# Arabidopsis thaliana TIC40 (Protein TIC 40, chloroplastic) [Q9FMD5]

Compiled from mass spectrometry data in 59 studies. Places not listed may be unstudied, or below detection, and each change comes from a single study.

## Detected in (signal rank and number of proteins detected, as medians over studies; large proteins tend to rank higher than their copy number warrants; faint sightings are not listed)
• shoot: no. 770 of 4400 (5 studies, 62 to 3600)
• embryo: no. 520 of 1900 (1 study)
• cell suspension culture: no. 840 of 4800 (1 study)
• seedling: no. 790 of 4000 (19 studies, middle half 560 to 1600)
• leaf epidermis: no. 820 of 3700 (1 study)
• leaf epidermis (Arabidopsis thaliana with Fusarium graminearum): no. 860 of 3600 (1 study)
• leaf: no. 760 of 2500 (15 studies, middle half 610 to 950)
• cultured cells: no. 970 of 3100 (2 studies, 820 to 1100)
• whole plant: no. 1300 of 4600 (5 studies, 290 to 1400)
• mature pollen: no. 1400 of 3700 (1 study)
• rosette: no. 1900 of 4600 (2 studies, 1900 to 2000)
• dry seed: no. 1800 of 2800 (1 study)
• root: no. 3700 of 6200 (2 studies, 2900 to 4500)
• seed: no. 5200 of 7800 (1 study)

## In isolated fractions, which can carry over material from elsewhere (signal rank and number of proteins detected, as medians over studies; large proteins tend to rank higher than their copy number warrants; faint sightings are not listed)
• leaf, thylakoid BN-PAGE band 1: no. 130 of 460 (1 study)
• leaf, thylakoid BN-PAGE band 2: no. 130 of 440 (1 study)
• chloroplasts: no. 450 of 3700 (1 study)
• seed, polysomes: no. 540 of 5300 (1 study)
• leaf, chloroplasts: no. 300 of 1400 (1 study)
• shoot, thylakoids: no. 600 of 2600 (1 study)
• leaf, thylakoid membranes: no. 580 of 2000 (1 study)

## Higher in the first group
• whole seedlings of Arabidopsis thaliana Col-0 grown 3 days in the dark; 24 h white light vs 0 h (etiolated): 1.6-fold (n=3)
• whole seedlings of Arabidopsis thaliana Col-0 grown 3 days in the dark; 72 h white light vs 0 h (etiolated): 1.7-fold (n=3)
• whole seedlings of Arabidopsis thaliana Col-0 grown 3 days in the dark; 96 h white light vs 0 h (etiolated): 1.9-fold (n=3)

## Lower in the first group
• seedlings of Arabidopsis thaliana Col-0; 150 mM NaCl for 2 days vs untreated, in Col-0: 1.8-fold (n=3)
• Arabidopsis thaliana Col-0 plants; nitrogen starvation vs control with nitrogen: 1.9-fold (n=4)
• Arabidopsis thaliana plants; carbon starvation vs control with carbon, in atg5 knockout: 1.6-fold (n=4)
• Arabidopsis thaliana plants; nitrogen starvation vs control with nitrogen, in atg5 knockout: 2-fold (n=4)
• Arabidopsis thaliana plants; carbon starvation vs control with carbon, in atg7 knockout: 1.6-fold (n=4)
• Arabidopsis thaliana plants; nitrogen starvation vs control with nitrogen, in atg8 nine-gene mutant: 1.8-fold (n=4)

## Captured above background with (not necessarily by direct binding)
• anti-GFP pull-downs of granule-enriched lysate from Arabidopsis thaliana seedlings grown in liquid culture at room temperature; GAPCP1-GFP pull-down vs GFP alone: quantified only in GAPCP1-GFP (n=4)